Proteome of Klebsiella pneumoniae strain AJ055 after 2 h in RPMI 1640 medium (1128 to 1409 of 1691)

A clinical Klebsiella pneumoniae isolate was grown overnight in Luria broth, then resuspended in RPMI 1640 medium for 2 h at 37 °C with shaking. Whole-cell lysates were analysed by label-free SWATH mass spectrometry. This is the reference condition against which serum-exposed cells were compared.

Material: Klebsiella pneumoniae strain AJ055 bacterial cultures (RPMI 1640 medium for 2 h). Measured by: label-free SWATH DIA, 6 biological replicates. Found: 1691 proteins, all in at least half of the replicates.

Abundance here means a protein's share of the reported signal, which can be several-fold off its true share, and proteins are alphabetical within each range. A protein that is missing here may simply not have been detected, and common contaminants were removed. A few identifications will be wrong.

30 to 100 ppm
6-phospho-alpha-glucosidase (aglB_1) [B5XT65]
N-acetylmuramoyl-L-alanine amidase (amiC) [B5XUR3]
beta-lactamase regulator AmpE (ampE) [B5Y1S7]
NAD(P)-dependent alcohol dehydrogenase (areB) [B5XWS1]
HTH-type transcriptional regulator ArgP (argP) [B5XUC3]
UDP-4-amino-4-deoxy-L-arabinose--oxoglutarate aminotransferase (arnB) [B5XTK7]
3-deoxy-7-phosphoheptulonate synthase AroF (aroF) [B5XVL3]
outer membrane lipoprotein Blc (blc_2) [B5Y350]
cob(I)yrinic acid a,c-diamide adenosyltransferase (btuR) [B5XS24]
cobalt-precorrin 5A hydrolase (cbiG) [B5XUU6]
sirohydrochlorin cobaltochelatase (cbiK) [B5XUU9]
Multifunctional CCA protein (cca) [B5XU35]
Cytidine deaminase (cdd) [B5XP65]
putative cation transport regulator ChaB (chaB) [B5XW57]
cobalt-precorrin-4 methyltransferase (cobM) [B5XUU5]
magnesium/cobalt transporter CorA (corA) [B5XYK2]
class I adenylate cyclase (cyaA) [B5XYL0]
cytochrome d ubiquinol oxidase subunit II (cydB) [B5XZC8]
serine O-acetyltransferase (cysE) [B5XMU8]
uroporphyrinogen-III C-methyltransferase (cysG) [B5XN57]
Sulfite reductase [NADPH] hemoprotein beta-component 1 (cysI1) [B5XV25]
DNA-binding transcriptional regulator CytR (cytR) [B5XZ34]
diaminopimelate epimerase (dapF) [B5XYK7]
cell division protein DedD (dedD) [B5XNS3]
dihydroxyacetone kinase ADP-binding subunit DhaL (dhaL) [B5XTZ3]
DnaA initiator-associating protein DiaA (diaA) [B5XSZ4]
2,5-didehydrogluconate reductase DkgB (dkgB) [B5Y1H0]
dimethylsulfoxide reductase subunit B (dmsB_1) [B5XR79]
dimethylsulfoxide reductase subunit B (dmsB_2) [B5XY97]
Chromosomal replication initiator protein DnaA (dnaA) [B5XT51]
replicative DNA helicase DnaB (dnaB) [B5XXY0]
bifunctional protein-disulfide isomerase/oxidoreductase DsbC (dsbC) [B5XUF1]
biopolymer transporter ExbB (exbB) [B5XU69]
NADPH-dependent 2,4-dienoyl-CoA reductase (fadH) [B5XTX8]
long-chain fatty acid transporter FadL (fadL) [B5XVV9]
formate dehydrogenase subunit beta (fdoH) [B5XZH7]
Fe2+-enterobactin ABC transporter substrate-binding protein (fepB) [B5XZY1]
formate hydrogenlyase transcriptional activator FlhA (fhlA) [B5XV74]
fumarate/nitrate reduction transcriptional regulator Fnr (fnr) [B5XRC8]
galactose-1-epimerase (galM) [B5XZB1]
glycine cleavage system transcriptional repressor (gcvR) [B5XNR3]
NADP-specific glutamate dehydrogenase (gdhA) [B5XS60]
glycerol-3-phosphate dehydrogenase (glpD) [B5XTR3]
HTH-type transcriptional regulator GntR (gntR) [B5XTQ2]
Xanthine-guanine phosphoribosyltransferase (gpt) [B5Y1E0]
GrxA family glutaredoxin (grxA) [B5XYN7]
bifunctional glutathionylspermidine amidase/synthase (gsp) [B5XU77]
glucarate dehydratase (gudD) [B5XV12]
oxygen-independent coproporphyrinogen III oxidase (hemN) [B5XZJ1]
1-(5-phosphoribosyl)-5-[(5-phosphoribosylamino)methylideneamino] imidazole-4-carboxamide isomerase (hisA) [B5XPE3]
bifunctional histidinol-phosphatase/imidazoleglycerol-phosphate dehydratase HisB (hisB) [B5XPE5]
ATP phosphoribosyltransferase (hisG) [B5XPE8]
histidine utilization repressor (hutC) [B5XZ81]
octaprenyl diphosphate synthase (ispB) [B5XSV4]
2-C-methyl-D-erythritol 2,4-cyclodiphosphate synthase (ispF) [B5XV35]
alkylhydroperoxidase (KPK_0064) [B5XTB4]
zinc-binding alcohol dehydrogenase family protein (KPK_0074) [B5XTC4]
cellulose synthase operon protein YhjQ (KPK_0211) [B5XN14]
cellulose biosynthesis cyclic di-GMP-binding regulatory protein BcsB (KPK_0213) [B5XN16]
Cellulose biosynthesis protein BcsR (KPK_0220) [B5XN23]
glutathione S-transferase (KPK_0240) [B5XN42]
phospholipid ABC transporter ATP-binding protein MlaF (KPK_0516) [B5XSU6]
N-acetyltransferase (KPK_0560) [B5XSY7]
PLP-dependent aminotransferase family protein (KPK_0703) [B5XU78]
Probable Fe(2+)-trafficking protein (KPK_0715) [B5XU89]
YggS family pyridoxal phosphate-dependent enzyme (KPK_0724) [B5XU98]
SDR family oxidoreductase (KPK_0762) [B5XUD6]
LysM peptidoglycan-binding domain-containing protein (KPK_0782) [B5XUF6]
Nucleotidyltransferase domain-containing protein (KPK_1167) [B5XVI2]
esterase (KPK_1329) [B5XVN2]
RpoE-regulated lipoprotein (KPK_1362) [B5XVR5]
DUF3413 domain-containing protein (KPK_1536) [B5XP18]
capsule assembly Wzi family protein (KPK_1654) [B5XT34]
methyltransferase domain-containing protein (KPK_1679) [B5XPD7]
glycosyltransferase family 1 protein (KPK_1681) [B5XPD9]
SDR family oxidoreductase (KPK_1692) [B5XPF0]
EAL domain-containing protein (KPK_1732) [B5XPJ0]
phosphohydrolase (KPK_1850) [B5XPU9]
DUF2766 domain-containing protein (KPK_1883) [B5XPX9]
CopC domain-containing protein YobA (KPK_1931) [B5XQ27]
YcgL domain-containing protein KPK_1976 (KPK_1976) [B5XQ72]
fumarylacetoacetate hydrolase family protein (KPK_1977) [B5XQ73]
DUF1971 domain-containing protein (KPK_1979) [B5XQ75]
cold shock domain-containing protein (KPK_2030) [B5XW12]
4-oxalocrotonate tautomerase (KPK_2285) [B5XWF5]
DeoR/GlpR transcriptional regulator (KPK_2304) [B5XWH4]
LacI family DNA-binding transcriptional regulator (KPK_2461) [B5XWX8]
stationary-phase-induced ribosome-associated protein (KPK_2509) [B5XX27]
glycosidase (KPK_2521) [B5XX37]
PTS cellobiose transporter subunit IIB (KPK_2591) [B5XXA8]
FAD-NAD(P)-binding protein (KPK_2614) [B5XXD1]
phosphotriesterase-related protein (KPK_2647) [B5XQK3]
NAD(P)-dependent oxidoreductase (KPK_2679) [B5XQN5]
GntR family transcriptional regulator (KPK_2866) [B5XR69]
Re/Si-specific NAD(P)(+) transhydrogenase subunit beta (KPK_2928) [B5XRD1]
YdcF family protein (KPK_2961) [B5XRG3]
YciK family oxidoreductase (KPK_3171) [B5XS23]
TetR/AcrR family transcriptional regulator (KPK_3496) [B5XXK8]
molecular chaperone (KPK_3499) [B5XXL1]
Probable phosphatase KPK_3500 (KPK_3500) [B5XXL2]
DUF1311 domain-containing protein (KPK_3519) [B5XXM8]
tartrate dehydrogenase (KPK_3545) [B5XXQ5]
membrane integrity-associated transporter subunit PqiC (KPK_3587) [B5XY52]
MBL fold metallo-hydrolase (KPK_3605) [B5XY70]
winged helix-turn-helix domain-containing protein (KPK_3616) [B5XY81]
beta-aspartyl-peptidase (KPK_3705) [B5XYQ9]
mechanosensitive channel protein (KPK_3732) [B5XYT6]
uridine diphosphate-N-acetylglucosamine-binding protein YvcK (KPK_3763) [B5XYW7]
esterase (KPK_3861) [B5XZF6]
UPF0250 protein KPK_3910 (KPK_3910) [B5XZS3]
glutathione S-transferase (KPK_3988) [B5Y001]
ABC transporter ATP-binding protein (KPK_4207) [B5Y0L6]
SDR family oxidoreductase (KPK_4209) [B5Y0L8]
Kef family K(+) transporter (KPK_4221) [B5Y0N0]
LacI family DNA-binding transcriptional regulator (KPK_4246) [B5Y0Q5]
Gfo/Idh/MocA family oxidoreductase (KPK_4303) [B5Y0W2]
PTS sugar transporter subunit IIB (KPK_4334) [B5Y0Z3]
Protein YaiA (KPK_4353) [B5Y112]
YgdI/YgdR family lipoprotein (KPK_4706) [B5Y206]
UPF0246 protein KPK_4750 (KPK_4750) [B5Y250]
Ldh family oxidoreductase (KPK_4820) [B5Y2B5]
porin (KPK_4848) [B5Y2E2]
DUF445 domain-containing protein (KPK_4854) [B5Y2E8]
5-dehydro-2-deoxygluconokinase (KPK_4994) [B5Y2S9]
lipopolysaccharide ABC transporter permease LptG (KPK_5000) [B5Y2T5]
lipopolysaccharide ABC transporter permease LptF (KPK_5001) [B5Y2T6]
GNAT family N-acetyltransferase (KPK_5006) [B5Y2U1]
lactonase family protein (KPK_5022) [B5Y2V7]
LacI family DNA-binding transcriptional regulator (KPK_5053) [B5Y2Y7]
HlyC/CorC family transporter (KPK_5055) [B5Y2Y9]
Opacity-associated family protein (KPK_5070) [B5Y304]
miniconductance mechanosensitive channel MscM (KPK_5112) [B5Y343]
DUF4156 domain-containing protein (KPK_5136) [B5Y367]
transcriptional regulator (KPK_5146) [B5Y377]
ribose ABC transporter substrate-binding protein (KPK_5181) [B5XXS5]
carbohydrate kinase family protein (KPK_5182) [B5XXS6]
6-N-hydroxylaminopurine resistance protein (KPK_5461) [B5XZ45]
DUF1778 domain-containing protein (KPK_A0234) [B5RKE7]
lipoprotein-releasing ABC transporter ATP-binding protein LolD (lolD) [B5XMS5]
UDP-3-O-(3-hydroxymyristoyl)glucosamine N-acyltransferase (lpxD) [B5Y1J2]
diaminopimelate decarboxylase (lysA) [B5XUN5]
septum formation inhibitor Maf (maf_1) [B5XXI3]
4-alpha-glucanotransferase (malQ) [B5XTS0]
2-succinyl-5-enolpyruvyl-6-hydroxy-3-cyclohexene-1-carboxylate synthase (menD) [B5XNX0]
methionine ABC transporter ATP-binding protein MetN (metN) [B5Y1H2]
tRNA dimethylallyltransferase (miaA) [B5Y333]
tRNA modification GTPase MnmE (mnmE) [B5XZP4]
lauroyl-Kdo(2)-lipid IV(A) myristoyltransferase (msbB) [B5XQ10]
Peptide methionine sulfoxide reductase MsrB (msrB) [B5XS71]
acireductone dioxygenase (mtnD) [B5XZU4]
UDP-N-acetylmuramate--L-alanine ligase (murC) [B5Y1U6]
UDP-N-acetylmuramoyl-tripeptide--D-alanyl-D-alanine ligase (murF) [B5Y1V1]
L-aspartate oxidase (nadB) [B5XNG2]
Endonuclease V (nfi) [B5XYE0]
anaerobic ribonucleoside-triphosphate reductase (nrdD) [B5Y2V3]
nitrogen regulation protein NR(I) (ntrC) [B5XZJ0]
ADP compounds hydrolase NudE (nudE) [B5XTT9]
NUDIX hydrolase (nudJ) [B5XSN2]
Uncharacterized Nudix hydrolase NudL (nudL) [B5XQ60]
oligoribonuclease (orn) [B5Y340]
aspartate 1-decarboxylase (panD) [B5Y1P7]
Putrescine aminotransferase (patA) [B5XTY7]
Protein-L-isoaspartate O-methyltransferase (pcm) [B5XV38]
propanediol dehydratase medium subunit PduD (pduD) [B5XUT2]
propanediol dehydratase small subunit PduE (pduE) [B5XUT1]
toxin B (pemK) [B5XPJ9]
Na/Pi cotransporter family protein (pNaS) [B5XY18]
carboxylesterase/lipase family protein (pnbA) [B5XWS0]
Glutamate 5-kinase (proB) [B5Y168]
phage shock protein operon transcriptional activator (pspF) [B5XRW8]
CDP-diacylglycerol--serine O-phosphatidyltransferase (pssA) [B5XVM4]
phosphoribosylglycinamide formyltransferase (purN) [B5XNP9]
7-carboxy-7-deazaguanine synthase QueE (queE) [B5XV22]
ATPase RavA (ravA) [B5XZL0]
GTP diphosphokinase (relA) [B5XV16]
Ribosome maturation factor RimM (rimM) [B5XVK4]
RNA polymerase sigma factor RpoE (rpoE) [B5XNG4]
Small ribosomal subunit protein uS15 (rpsO) [B5XSX7]
Ribosomal RNA small subunit methyltransferase A (rsmA) [B5Y1Z4]
two-component system response regulator RssB (rssB) [B5XQ94]
16S rRNA pseudouridine(516) synthase RsuA (rsuA) [B5XP27]
peptide ABC transporter substrate-binding protein SapA (sapA) [B5XRX5]
DNA gyrase inhibitor (sbmC) [B5XPH8]
preprotein translocase subunit SecG (secG) [B5XSW6]
L-seryl-tRNA(Sec) selenium transferase (selA) [B5XMW1]
selenocysteinyl-tRNA-specific translation elongation factor SelB (selB) [B5XMW2]
Polyamine aminopropyltransferase (speE) [B5Y1R1]
HAD family hydrolase (supH) [B5XYR4]
Trans-aconitate 2-methyltransferase (tam) [B5XQT8]
NADP(H)-dependent aldo-keto reductase (tas) [B5XUP4]
Sec-independent protein translocase subunit TatB (tatB) [B5XYH7]
3'-5' ssDNA/RNA exonuclease TatD (tatD) [B5XYH5]
Trk system potassium transporter TrkA (trkA) [B5XNC1]
tRNA (guanosine(46)-N7)-methyltransferase TrmB (trmB) [B5XU91]
Trp operon repressor (trpR) [B5Y266]
nucleoside-specific channel-forming protein Tsx (tsx) [B5Y0Y0]
Sulfur carrier protein TusA (tusA) [B5XTL8]
Probable protein kinase UbiB (ubiB) [B5XYH9]
Ubiquinone biosynthesis O-methyltransferase (ubiG) [B5XNZ3]
glycerophosphodiester phosphodiesterase (ugpQ) [B5XTP5]
Uracil-DNA glycosylase (ung) [B5XNF8]
ABC transporter ATP-binding protein (uup) [B5XY55]
two-component system response regulator UvrY (uvrY) [B5XPW8]
UDP-N-acetyl-D-mannosamine dehydrogenase (wecC) [B5XYY3]
TDP-N-acetylfucosamine:lipid II N-acetylfucosaminyltransferase (wecF) [B5XYX7]
xylose operon transcription regulator XylR (xylR) [B5XMX6]
glycoside hydrolase family 43 protein (xynB) [B5Y2L4]
cell division protein CpoB (ygbF) [B5XZB9]
cellulose biosynthesis protein BcsQ (yhjQ) [B5XN24]
Der GTPase-activating protein YihI (yihI) [B5XZJ2]
O-acetyl-ADP-ribose deacetylase (ymdB) [B5XXK9]
Cell division protein ZapD (zapD) [B5Y1T6]

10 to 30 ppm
ribonuclease G (cafA) [B5XNF3]
gamma-glutamylcyclotransferase (chaC) [B5XW58]
tRNA U34 carboxymethyltransferase (cmoB) [B5XPZ5]
Phosphopantetheine adenylyltransferase (coaD) [B5XTG9]
cobalt-precorrin-8 methylmutase (cobH) [B5XUU1]
precorrin-3B C(17)-methyltransferase (cobJ) [B5XUU7]
cysteine desulfurase CsdA (csdA) [B5XUX6]
DNA-binding transcriptional regulator CsiR (csiR) [B5Y1D7]
cold shock-like protein CspD (cspD) [B5XYB3]
PF03932 family protein CutC (cutC) [B5XPZ4]
cysteine/glutathione ABC transporter permease/ATP-binding protein CydD (cydD) [B5XYA6]
cysteine synthase CysM (cysM) [B5XVS2]
C4-dicarboxylate transport protein (dctA) [B5XN31]
D-serine ammonia-lyase (dsdA) [B5XT69]
phosphogluconate dehydratase (edd) [B5XQ19]
histidinol dehydrogenase (hisD) [B5XPE7]
4-hydroxy-2-oxo-heptane-1,7-dioate aldolase (hpcH) [B5Y2D2]
Protease HtpX (htpX) [B5XQ41]
hydrogenase large subunit (hycE) [B5XV84]
Small heat shock protein IbpA (ibpA) [B5XT60]
2-C-methyl-D-erythritol 4-phosphate cytidylyltransferase (ispD) [B5XV34]
OmpA family lipoprotein (KPK_0196) [B5XN00]
AsmA2 domain-containing protein (KPK_0464) [B5XNF4]
LysR family transcriptional regulator (KPK_0579) [B5XTV5]
DUF1889 family protein (KPK_0803) [B5XUH6]
fructose-1-phosphate/6-phosphogluconate phosphatase (KPK_1106) [B5XVC1]
polyphenol oxidase (KPK_1205) [B5XVM0]
fructuronate reductase (KPK_1557) [B5XP39]
DUF1456 family protein (KPK_1607) [B5XP88]
U32 family peptidase (KPK_1633) [B5XPB4]
TerC family protein (KPK_1650) [B5XT30]
DUF808 domain-containing protein (KPK_1854) [B5XPV3]
response regulator (KPK_2548) [B5XX65]
5-methyltetrahydropteroyltriglutamate--homocysteine S-methyltransferase (KPK_2769) [B5XQX5]
dihydromonapterin reductase (KPK_2936) [B5XRD8]
O-methyltransferase (KPK_2982) [B5XRI4]
UPF0509 protein KPK_3153 (KPK_3153) [B5XS05]
DUF1471 domain-containing protein (KPK_3664) [B5XYL8]
molybdate ABC transporter ATP-binding protein ModF (KPK_3805) [B5XZA7]
type 2 GTP cyclohydrolase I (KPK_3849) [B5XZE4]
sugar-binding transcriptional regulator (KPK_3980) [B5XZZ3]
N-acetyltransferase (KPK_4819) [B5Y2B4]
YjbQ family protein (KPK_5232) [B5XXX6]
muramoyltetrapeptide carboxypeptidase (ldcA) [B5XQ84]
Lipid-A-disaccharide synthase (lpxB) [B5Y1I9]
maltose/maltodextrin ABC transporter ATP-binding protein MalK (malK) [B5XXZ6]
methionine ABC transporter permease MetI (metI) [B5Y1H3]
tRNA uridine-5-carboxymethylaminomethyl(34) synthesis enzyme MnmG (mnmG) [B5XZL5]
transcriptional repressor MprA (mprA) [B5XVC9]
DNA mismatch repair protein MutL (mutL) [B5Y334]
ROK family transcriptional regulator (nagC) [B5XZH1]
N-acetylglucosamine kinase (nagK) [B5XMU6]
respiratory nitrate reductase subunit gamma (narI) [B5XW79]
nitroreductase NfsA (nfsA) [B5XYN5]
N-hydroxyarylamine O-acetyltransferase (nhoA) [B5XWY9]
oligopeptide ABC transporter permease OppB (oppB) [B5XQA3]
propanediol utilization microcompartment protein PduA (pduJ) [B5XUS8]
pyridoxine/pyridoxal/pyridoxamine kinase (pdxK) [B5XVS5]
phosphate response regulator transcription factor PhoB (phoB) [B5Y105]
inorganic phosphate transporter PitA (pitA) [B5XN51]
oligopeptidase B (prtB) [B5XQ24]
lipoprotein, PulS/OutS family (pulS) [B5Y1M1]
lipopolysaccharide heptosyltransferase RfaC (rfaC) [B5XTI0]
23S rRNA pseudouridine(955/2504/2580) synthase RluC (rluC) [B5XXI4]
RNA polymerase factor sigma-54 (rpoN) [B5XST9]
Ribosomal RNA small subunit methyltransferase G (rsmG) [B5XZL6]
exodeoxyribonuclease I (sbcB) [B5XPH6]
anthranilate synthase component 1 (trpE) [B5XS31]
Uronate isomerase (uxaC) [B5XTW7]
dTDP-4-amino-4,6-dideoxygalactose transaminase (wecE) [B5XYX9]